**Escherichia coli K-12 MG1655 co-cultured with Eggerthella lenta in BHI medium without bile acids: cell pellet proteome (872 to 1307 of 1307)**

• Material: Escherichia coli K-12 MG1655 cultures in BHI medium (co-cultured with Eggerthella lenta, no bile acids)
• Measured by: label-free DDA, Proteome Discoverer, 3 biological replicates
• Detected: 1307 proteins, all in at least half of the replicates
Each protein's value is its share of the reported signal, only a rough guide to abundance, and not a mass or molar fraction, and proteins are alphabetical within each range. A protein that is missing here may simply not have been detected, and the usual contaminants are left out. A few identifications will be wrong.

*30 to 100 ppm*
acnB; aroE; atpA from Eggerthella lenta; dsbC; folA; fre; glgA; gstB; hflX; hycA.
iscX; ispF; lpoB; metQ; moaE; mug; murD; nrdR; patZ; pcnB.
proXp-y; pssA; rbsA; ribA; rihA; roxA; tdk; trhP; ubiD; uup.
hypothetical protein (WP_012809460.1) from Eggerthella lenta; diaminopimelate dehydrogenase (WP_015760131.1) from Eggerthella lenta; yagU; ycaO; ycbB; yecJ; yfaY; yfcH; yheO; yieP.
yiiM; yjaG; yqcA; yqjH.

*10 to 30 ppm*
accC from Eggerthella lenta; ahr; allR; alr; ansA; arcB; argG; aroA; aroH; avtA; azoR; bolA; btsT; btuE; cfa; cmoA; coaBC; corA; cpoB; curA; cyaY.
cysE; dcuA; ddlB; dnaB; dolP; ebgA; exuR; fetA; fic; fkpB; folC; fsaA; fumA; ghrA; glcB; glgP; gloA; gloC; gltI; gmhB; gph.
grpE from Eggerthella lenta; gsk; gutQ; hcp; hcr; hcxB; hemE; hemG; hemL from Eggerthella lenta; hemN; hemY; hmp; hrpA; hsdR; htpX; hxpA; hybD; hycF; hycG; hycI; ilvE from Eggerthella lenta.
ilvN; ispA; ispH; katE; kch; kdgK; kdsD; lepB; lpoA; lpxA; lpxD; lpxM; lysC; malE; malM; matP; menC; metC; metF; metN; minC.
mioC; mlaB; mlaF; modE; mppA; msrB; mukF; murB; murF; mutS; nadC; nagZ; nfo; nikD; nikR; nirD; nrdB; nuoE; otsA; panE; parE.
pdhR; potD; prmA; proC; proS from Eggerthella lenta; pth; ptsN; purE; purF; purM; purT; pyrF; pyrI; qmcA; queC; queF; ravA; rbsK; rffG; rhlE; ribF.
rimO; rimP; rlmJ; rlmL; rlmM; rluC; rmf; rng; rsgA; rsmB; rsmG; rsmI; rstA; secG; sixA; slt; smpB; sohB; solA; speD; sseB.
sthA; sucD; sufA; sufD; tabA; tatA; thiL; thyA; tmk; torS; treB; tsaB; tsaC; tsaD; tsaE; ttcA; ubiF; uvrB; uvrY; vorB from Eggerthella lenta; waaF.
wbbK; wecB; Sapep family Mn(2+)-dependent dipeptidase (WP_015759832.1) from Eggerthella lenta; dihydroxyacetone kinase subunit DhaK (WP_015760482.1) from Eggerthella lenta; hypothetical protein (WP_015760492.1) from Eggerthella lenta; YfcC family protein (WP_015760638.1) from Eggerthella lenta; 2-oxoacid:acceptor oxidoreductase family protein (WP_015760728.1) from Eggerthella lenta; ABC transporter substrate-binding protein (WP_015760945.1) from Eggerthella lenta; MerR family transcriptional regulator (WP_015760947.1) from Eggerthella lenta; acetyl-CoA carboxylase biotin carboxyl carrier protein (WP_015761250.1) from Eggerthella lenta; hydantoinase/oxoprolinase family protein (WP_015761523.1) from Eggerthella lenta; UTP--glucose-1-phosphate uridylyltransferase (WP_035585712.1) from Eggerthella lenta; wzzE; yadG; yaeP; ybcK; ybeD; ybhA; ybhB; ybhG; ybhL.
ybiW; ycbJ; ycbZ; yccX; ycdX; yceB; ycfH; yciT; ydjY; yebG; yedD; yfcD; yfcL; ygaM; ygeY; yggL; yggS; yghU; ygiB; ygiF; ygiM.
ygjR; yhaJ; yheS; yhiI; yhjJ; yiaD; yigB; yihI; yjhU; ynfB; ynjB; ypfH; yqgE; yqjG; yrdA; ytfQ; zipA.

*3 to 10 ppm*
aldA; aroC; aroD; artP; baeR; citT; clpX from Eggerthella lenta; csdE; dcyD; dicA; dinJ; dnaG; dsdA; dusA; dxs; Elen_1325 from Eggerthella lenta; epmA; fabR; fabY; fadL; fadR; focA; folB.
ghoS; glf from Eggerthella lenta; glnP; gntR; gpr; grxA; hisJ; hyaD; hyaE; ileS from Eggerthella lenta; ilvC; ilvE; ldcC; lolB; lplA; mak; malK; mdoB; mdoH; menD; metAS; metB; mltA.
mrcB; msrA; murG; murI; nadR; nagB from Eggerthella lenta; napA; narY; nikE; nlpD; nlpE; nnr; nudK; pbpG; pdxI; plsC; purN; rarA; rbn; rffH; ribD; rlmB; rlmD.
rlpA; rna; rpoE; rseA; rseB; rsmE; rsmF; sad; sapA; sbcB; sdaB; sdhE; selB; serC from Eggerthella lenta; sppA; tatB; tcyJ; tesB; thrA; tolQ; treA; ubiV; uvrD.
uxaA; nickel-dependent hydrogenase large subunit (WP_015760641.1) from Eggerthella lenta; 2-oxoglutarate oxidoreductase (WP_015760729.1) from Eggerthella lenta; winged helix-turn-helix transcriptional regulator (WP_015760900.1) from Eggerthella lenta; phosphoglucosamine mutase (WP_015761528.1) from Eggerthella lenta; DEAD/DEAH box helicase (WP_049760226.1) from Eggerthella lenta; xseA; yaaA; yacG; yaeR; yagE; yaiL; yajL; ybjX; ycgL; yciK; ydcF; ydcL; ydiH; ydiJ; yebE; yedP; yehD.
yeiE; yeiR; yfhM; yigL; yjbQ; yjdC; yjiA; yjjU; ykgE; yobA; ypfJ; znuA.

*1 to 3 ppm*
Aldehyde dehydrogenase B (aldB); N-acetylmuramoyl-L-alanine amidase AmiC (amiC); Anhydro-N-acetylmuramic acid kinase (anmK); Acetylornithine deacetylase (argE); Carbamoyl phosphate synthase large chain (carB); Multifunctional CCA protein (cca); tRNA U34 carboxymethyltransferase (cmoB); DnaA initiator-associating protein DiaA (diaA); Multidrug export protein EmrA (emrA); Phosphoethanolamine transferase EptC (eptC); Formate dehydrogenase, nitrate-inducible, major subunit (fdnG); serine hydroxymethyltransferase (glyA) from Eggerthella lenta; Phosphatidylglycerol--prolipoprotein diacylglyceryl transferase (lgt); Octanoyltransferase (lipB); Lipid A biosynthesis lauroyltransferase (lpxL); Type IV methyl-directed restriction enzyme EcoKMcrB subunit (mcrB).
Glucans biosynthesis protein D (mdoD); N-acetyl-D-glucosamine kinase (nagK); Nitrate reductase molybdenum cofactor assembly chaperone NarJ (narJ); Nucleoside permease NupC (nupC); ribose-phosphate pyrophosphokinase (prs) from Eggerthella lenta; DNA repair protein RadA (radA); Phosphotransferase RcsD (rcsD); [Ribosomal protein bS18]-alanine N-acetyltransferase (rimI); Ribosomal RNA large subunit methyltransferase E (rlmE); Ribonuclease T (rnt); RNA polymerase sigma-54 factor (rpoN); peptidylprolyl isomerase (WP_012809454.1) from Eggerthella lenta; histidine decarboxylase, pyruvoyl type (WP_015761223.1) from Eggerthella lenta; UPF0053 protein YegH (yegH); Uncharacterized protein YehS (yehS); Putative carbamoyltransferase YgeW (ygeW).
Uncharacterized protein YggN (yggN); UPF0597 protein YhaM (yhaM); Luciferase-like monooxygenase (yhbW).

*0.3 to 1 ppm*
asr; prc; ykgF.